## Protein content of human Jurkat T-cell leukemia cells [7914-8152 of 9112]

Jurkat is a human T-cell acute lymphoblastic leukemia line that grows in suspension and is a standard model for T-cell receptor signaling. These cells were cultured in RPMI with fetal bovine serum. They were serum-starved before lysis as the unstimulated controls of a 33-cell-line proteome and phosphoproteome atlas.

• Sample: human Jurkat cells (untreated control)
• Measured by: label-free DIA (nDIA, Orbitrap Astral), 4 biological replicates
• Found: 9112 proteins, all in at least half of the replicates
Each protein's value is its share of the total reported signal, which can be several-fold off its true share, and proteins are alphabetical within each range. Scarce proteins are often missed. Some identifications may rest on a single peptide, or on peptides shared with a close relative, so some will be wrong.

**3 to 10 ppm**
• AREL1 (Apoptosis-resistant E3 ubiquitin protein ligase 1)
• ARMC7 (Armadillo repeat-containing protein 7)
• AZI2 (5-azacytidine-induced protein 2)
• B4GALT4 (Beta-1,4-galactosyltransferase 4)
• BAHD1 (Bromo adjacent homology domain-containing 1 protein)
• BCHE (Cholinesterase)
• BCLAF3 (BCLAF1 and THRAP3 family member 3)
• C16orf87 (UPF0547 protein C16orf87)
• CNNM2 (Metal transporter CNNM2)
• CPEB1 (Cytoplasmic polyadenylation element-binding protein 1)
• DCLRE1B (5' exonuclease Apollo)
• DDI1 (Protein DDI1 homolog 1)
• DEAF1 (Deformed epidermal autoregulatory factor 1 homolog)
• DIPK1A (Divergent protein kinase domain 1A)
• DTD2 (D-aminoacyl-tRNA deacylase 2)
• EEIG2 (EEIG family member 2)
• EIF2AK1 (Eukaryotic translation initiation factor 2-alpha kinase 1)
• ENTR1 (Endosome-associated-trafficking regulator 1)
• FBXL3 (F-box/LRR-repeat protein 3)
• FGD6 (FYVE, RhoGEF and PH domain-containing protein 6)
• FHIT (Bis(5'-adenosyl)-triphosphatase)
• FRRS1 (Ferric-chelate reductase 1)
• GGT7 (Glutathione hydrolase 7)
• HEXD (Hexosaminidase D)
• HIP1 (Huntingtin-interacting protein 1)
• HYKK (Hydroxylysine kinase)
• IPMK (Inositol polyphosphate multikinase)
• IQCB1 (IQ calmodulin-binding motif-containing protein 1)
• KMT5C (Histone-lysine N-methyltransferase KMT5C)
• LIPT2 (Octanoyl-[acyl-carrier-protein]:protein N-octanoyltransferase LIPT2, mitochondrial)
• LOC402624 (C2H2-type domain-containing protein)
• MANEAL (Glycoprotein endo-alpha-1,2-mannosidase-like protein)
• MOSPD3 (Motile sperm domain-containing protein 3)
• MRI1 (Methylthioribose-1-phosphate isomerase)
• MTRF1L (Peptide chain release factor 1-like, mitochondrial)
• MYORG (Myogenesis-regulating glycosidase)
• NCR3LG1 (Natural cytotoxicity triggering receptor 3 ligand 1)
• NEK2 (Serine/threonine-protein kinase Nek2)
• NEK6 (Serine/threonine-protein kinase Nek6)
• NINJ2 (Ninjurin-2)
• NR2F2 (COUP transcription factor 2)
• NUDT18 (8-oxo-dGDP phosphatase NUDT18)
• PCGF5 (Polycomb group RING finger protein 5)
• PELI2 (E3 ubiquitin-protein ligase pellino homolog 2)
• PHOSPHO1 (Phosphoethanolamine/phosphocholine phosphatase)
• PIGL (N-acetylglucosaminyl-phosphatidylinositol de-N-acetylase)
• PIP5K1C (Phosphatidylinositol 4-phosphate 5-kinase type-1 gamma)
• PREX1 (Phosphatidylinositol 3,4,5-trisphosphate-dependent Rac exchanger 1 protein)
• PRKX (cAMP-dependent protein kinase catalytic subunit PRKX)
• PTPRD (Receptor-type tyrosine-protein phosphatase delta)
• RC3H2 (Roquin-2)
• RCAN3 (Calcipressin-3)
• RPL39L (Ribosomal protein eL39-like 2)
• SALL2 (Sal-like protein 2)
• SDCCAG8 (Serologically defined colon cancer antigen 8)
• SERAC1 (Protein SERAC1)
• SESN1 (Sestrin-1)
• SGK3 (Serine/threonine-protein kinase Sgk3)
• SGSM3 (Small G protein signaling modulator 3)
• SH2B1 (SH2B adapter protein 1)
• SIRPG (Signal-regulatory protein gamma)
• SLC25A35 (Solute carrier family 25 member 35)
• SLC36A1 (Proton-coupled amino acid transporter 1)
• SPRING1 (SREBP regulating gene protein)
• SS18L2 (SS18-like protein 2)
• TET2 (Methylcytosine dioxygenase TET2)
• TIGD2 (Tigger transposable element-derived protein 2)
• TTC7B (Tetratricopeptide repeat protein 7B)
• UBXN2A (UBX domain-containing protein 2A)
• USP30 (Ubiquitin carboxyl-terminal hydrolase 30)
• XYLT2 (Xylosyltransferase 2)
• ZBTB39 (Zinc finger and BTB domain-containing protein 39)
• ZBTB44 (Zinc finger and BTB domain-containing protein 44)
• ZDHHC12 (Palmitoyltransferase ZDHHC12)
• ZDHHC14 (Palmitoyltransferase ZDHHC14)
• ZDHHC18 (Palmitoyltransferase ZDHHC18)
• ZNF100 (Zinc finger protein 100)
• ZNF146 (Zinc finger protein OZF)
• ZNF430 (Zinc finger protein 430)
• ZNF865 (Zinc finger protein 865)
• ZSCAN26 (Zinc finger and SCAN domain-containing protein 26)

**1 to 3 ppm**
• ABHD3 (Phospholipase ABHD3)
• ADGRL2 (Adhesion G protein-coupled receptor L2)
• AEBP1 (Adipocyte enhancer-binding protein 1)
• AGPAT4 (1-acyl-sn-glycerol-3-phosphate acyltransferase delta)
• ANKS6 (Ankyrin repeat and SAM domain-containing protein 6)
• ANTKMT (Adenine nucleotide translocase lysine N-methyltransferase)
• ARHGAP23 (Rho GTPase-activating protein 23)
• ASB8 (Ankyrin repeat and SOCS box protein 8)
• ATP13A2 (Polyamine-transporting ATPase 13A2)
• ATP8A1 (Phospholipid-transporting ATPase IA)
• ATXN7 (Ataxin-7)
• ATXN7L3 (Ataxin-7-like protein 3)
• B3GALNT2 (UDP-GalNAc:beta-1,3-N-acetylgalactosaminyltransferase 2)
• B4GALNT1 (Beta-1,4 N-acetylgalactosaminyltransferase 1)
• B9D2 (B9 domain-containing protein 2)
• BTN2A2 (Butyrophilin subfamily 2 member A2)
• BTN3A3 (Butyrophilin subfamily 3 member A3)
• C19orf12 (Protein C19orf12)
• CACNB3 (Voltage-dependent L-type calcium channel subunit beta-3)
• CAMKK1 (Calcium/calmodulin-dependent protein kinase kinase 1)
• CCNI (Cyclin-I)
• CD226 (CD226 antigen)
• CDH4 (Cadherin-4)
• CDKN3 (Cyclin-dependent kinase inhibitor 3)
• CEP128 (Centrosomal protein of 128 kDa)
• CFHR1 (Complement factor H-related protein 1)
• CLEC2B (C-type lectin domain family 2 member B)
• CPAP (Centrosomal P4.1-associated protein)
• CPXM1 (Probable carboxypeptidase X1)
• CRELD1 (Protein disulfide isomerase CRELD1)
• CTTNBP2NL (CTTNBP2 N-terminal-like protein)
• CYBA (Cytochrome b-245 light chain)
• DESI2 (Deubiquitinase DESI2)
• DLX1 (Homeobox protein DLX-1)
• DMWD (Dystrophia myotonica WD repeat-containing protein)
• DNAJC6 (Auxilin)
• DPF3 (Zinc finger protein DPF3)
• DUSP2 (Dual specificity protein phosphatase 2)
• E2F2 (Transcription factor E2F2)
• E2F8 (Transcription factor E2F8)
• EFCAB7 (EF-hand calcium-binding domain-containing protein 7)
• EGR1 (Early growth response protein 1)
• ELOVL4 (Very long chain fatty acid elongase 4)
• ETV3 (ETS translocation variant 3)
• FANCF (Fanconi anemia group F protein)
• FBXO41 (F-box only protein 41)
• FBXO6 (F-box only protein 6)
• FNIP1 (Folliculin-interacting protein 1)
• FOXM1 (Forkhead box protein M1)
• FUT11 (GDP-fucose protein O-fucosyltransferase 4)
• GLDC (Glycine dehydrogenase (decarboxylating), mitochondrial)
• GLI4 (Zinc finger protein GLI4)
• GLYCTK (Glycerate kinase)
• GNB5 (Guanine nucleotide-binding protein subunit beta-5)
• GNPTAB (N-acetylglucosamine-1-phosphotransferase subunits alpha/beta)
• GPATCH2L (G patch domain-containing protein 2-like)
• HERPUD2 (Homocysteine-responsive endoplasmic reticulum-resident ubiquitin-like domain member 2 protein)
• HEXIM2 (Protein HEXIM2)
• HKDC1 (Hexokinase HKDC1)
• IFT81 (Intraflagellar transport protein 81 homolog)
• IP6K2 (Inositol hexakisphosphate kinase 2)
• ITGAV (Integrin alpha-V)
• ITGB3BP (Centromere protein R)
• JMJD7 (Bifunctional peptidase and (3S)-lysyl hydroxylase JMJD7)
• JRK (Jerky protein homolog)
• KCNK5 (Potassium channel subfamily K member 5)
• KCNQ5 (Potassium voltage-gated channel subfamily KQT member 5)
• KICS2 (KICSTOR subunit 2)
• KLHL25 (Kelch-like protein 25)
• KRT5 (Keratin, type II cytoskeletal 5)
• LDLRAD4 (Low-density lipoprotein receptor class A domain-containing protein 4)
• LIAS (Lipoyl synthase, mitochondrial)
• LRIG2 (Leucine-rich repeats and immunoglobulin-like domains protein 2)
• MDM2 (E3 ubiquitin-protein ligase Mdm2)
• MGAT4B (Alpha-1,3-mannosyl-glycoprotein 4-beta-N-acetylglucosaminyltransferase B)
• MIEF2 (Mitochondrial dynamics protein MID49)
• NAA60 (N-alpha-acetyltransferase 60)
• NACA4P (Putative nascent polypeptide-associated complex subunit alpha-like protein)
• NKX3-1 (Homeobox protein Nkx-3.1)
• NR2F6 (Nuclear receptor subfamily 2 group F member 6)
• OAF (Out at first protein homolog)
• OGG1 (N-glycosylase/DNA lyase)
• ORMDL3 (ORM1-like protein 3)
• OSCP1 (Protein OSCP1)
• PAIP2 (Polyadenylate-binding protein-interacting protein 2)
• PCGF3 (Polycomb group RING finger protein 3)
• PER1 (Period circadian protein homolog 1)
• PGBD1 (PiggyBac transposable element-derived protein 1)
• PIGB (GPI alpha-1,2-mannosyltransferase 3)
• PLEKHM1 (Pleckstrin homology domain-containing family M member 1)
• PNMA1 (Paraneoplastic antigen Ma1)
• POC1B (POC1 centriolar protein homolog B)
• POLL (DNA polymerase lambda)
• POMT1 (Protein O-mannosyl-transferase 1)
• PTOV1 (Prostate tumor-overexpressed gene 1 protein)
• PTPN18 (Tyrosine-protein phosphatase non-receptor type 18)
• PTPRU (Receptor-type tyrosine-protein phosphatase U)
• PVR (Poliovirus receptor)
• R3HCC1L (Coiled-coil domain-containing protein R3HCC1L)
• R3HDM2 (R3H domain-containing protein 2)
• RAB11FIP2 (Rab11 family-interacting protein 2)
• RAB40B (Ras-related protein Rab-40B)
• RASGRP1 (RAS guanyl-releasing protein 1)
• RBMS2 (RNA-binding motif, single-stranded-interacting protein 2)
• RELT (Tumor necrosis factor receptor superfamily member 19L)
• RNF167 (E3 ubiquitin-protein ligase RNF167)
• RNFT2 (E3 ubiquitin-protein ligase RNFT2)
• RPS6KC1 (Ribosomal protein S6 kinase delta-1)
• RTEL1 (Regulator of telomere elongation helicase 1)
• SETD5 (Histone-lysine N-methyltransferase SETD5)
• SIAH2 (E3 ubiquitin-protein ligase SIAH2)
• SLC16A10 (Monocarboxylate transporter 10)
• SLC35E2B (Solute carrier family 35 member E2B)
• SLC41A3 (Solute carrier family 41 member 3)
• SLC43A1 (Large neutral amino acids transporter small subunit 3)
• SLF2 (SMC5-SMC6 complex localization factor protein 2)
• SMPD3 (Sphingomyelin phosphodiesterase 3)
• SNAPC2 (snRNA-activating protein complex subunit 2)
• SPATA13 (Spermatogenesis-associated protein 13)
• SPRY2 (Protein sprouty homolog 2)
• SPRY4 (Protein sprouty homolog 4)
• SRRD (SRR1-like protein)
• ST3GAL1 (CMP-N-acetylneuraminate-beta-galactosamide-alpha-2,3-sialyltransferase 1)
• STK36 (Serine/threonine-protein kinase 36)
• STX2 (Syntaxin-2)
• TAF11 (Transcription initiation factor TFIID subunit 11)
• TAFAZZIN (Tafazzin)
• TCEAL3 (Transcription elongation factor A protein-like 3)
• TCHP (Trichoplein keratin filament-binding protein)
• TMEM127 (Transmembrane protein 127)
• TMEM168 (Transmembrane protein 168)
• TMEM59 (Transmembrane protein 59)
• TMEM94 (Transmembrane protein 94)
• TNKS (Poly [ADP-ribose] polymerase tankyrase-1)
• TRIB3 (Tribbles homolog 3)
• TRMT12 (tRNA wybutosine-synthesizing protein 2 homolog)
• TRMT44 (Probable tRNA (uracil-O(2)-)-methyltransferase)
• TTLL5 (Tubulin polyglutamylase TTLL5)
• TUG1 (Taurine up-regulated 1 protein)
• UMAD1 (UBAP1-MVB12-associated (UMA)-domain containing protein 1)
• USP54 (Ubiquitin carboxyl-terminal hydrolase 54)
• WDR53 (WD repeat-containing protein 53)
• XPR1 (Solute carrier family 53 member 1)
• YIPF2 (Protein YIPF2)
• ZFP64 (Zinc finger protein 64)
• ZFP90 (Zinc finger protein 90 homolog)
• ZNF264 (Zinc finger protein 264)
• ZNF273 (Zinc finger protein 273)
• ZNF32 (Zinc finger protein 32)
• ZNF331 (Zinc finger protein 331)
• ZNF443 (Zinc finger protein 443)
• ZNF526 (Zinc finger protein 526)
• ZNF587 (Zinc finger protein 587)
• ZNF689 (Zinc finger protein 689)
• ZNF692 (Zinc finger protein 692)
• ZNF710 (Zinc finger protein 710)
• ZNF761 (Zinc finger protein 761)
• ZNHIT1 (Zinc finger HIT domain-containing protein 1)